== Glycine max GLYMA_10G298000 (CBM20 domain-containing protein) ==

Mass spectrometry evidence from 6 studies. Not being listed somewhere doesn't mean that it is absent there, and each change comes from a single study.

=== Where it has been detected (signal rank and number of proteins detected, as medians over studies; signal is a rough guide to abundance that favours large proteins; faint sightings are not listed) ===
- leaf [#440 of 1900 (3 studies, 81 to 660)]
- seed [#880 of 3500 (1 study)]
- alternative protein food [#1000 of 4300 (1 study)]
- root [#1400 of 5500 (1 study)]